# PRDX6 (Peroxiredoxin-6) in Canis lupus [F1PC59]

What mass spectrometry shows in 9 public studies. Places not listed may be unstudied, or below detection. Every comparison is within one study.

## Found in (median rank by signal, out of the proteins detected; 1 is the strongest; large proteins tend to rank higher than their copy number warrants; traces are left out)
- endothelial colony-forming cells  #100 of 7200 (1 study)
- mammary tumor  #65 of 2000 (1 study)
- MDCK cells (Canis lupus familiaris with Influenza A virus)  #130 of 1300 (1 study)
- SI-6 cells (Canis lupus familiaris with Influenza A virus)  #140 of 1300 (1 study)
- mammary gland stroma  #71 of 160 (1 study)
- cerebrospinal fluid  #270 of 1000 (1 study)

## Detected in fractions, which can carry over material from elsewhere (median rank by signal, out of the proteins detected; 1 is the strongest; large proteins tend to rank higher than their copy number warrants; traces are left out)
- proximal colon, mucus  #38 of 3200 (1 study)
- distal colon, mucus  #51 of 3600 (1 study)
- cecum, mucus  #93 of 2700 (1 study)
- cerebrospinal fluid, extracellular vesicles  #160 of 1300 (1 study)
- adipose-derived mesenchymal stem cells, culture medium  #130 of 580 (2 studies, 87 to 180)
- duodenum, mucus  #340 of 3300 (1 study)
- ileum, mucus  #370 of 3100 (1 study)
- jejunum, mucus  #410 of 3500 (1 study)
- cerebrospinal fluid, SEC fraction 4  #270 of 1100 (1 study)
- dog uterine stromal cells, extracellular vesicles  #550 of 2200 (1 study)

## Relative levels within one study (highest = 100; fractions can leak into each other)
- fractions of cerebrospinal fluid: extracellular vesicles 100, SEC fraction 4 42, whole 40, depleted of abundant proteins 14, down to SEC fraction 5 6

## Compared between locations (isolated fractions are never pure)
- pooled cerebrospinal fluid from dogs; SEC fraction 3 (EV-enriched) vs intact CSF: 2.9-fold higher (n=3)
- pooled cerebrospinal fluid from dogs; SEC fraction 3 vs SEC fraction 5: 12-fold higher (n=3)
- gastrointestinal mucus from dogs; proximal colon vs jejunum: 11-fold higher (n=2)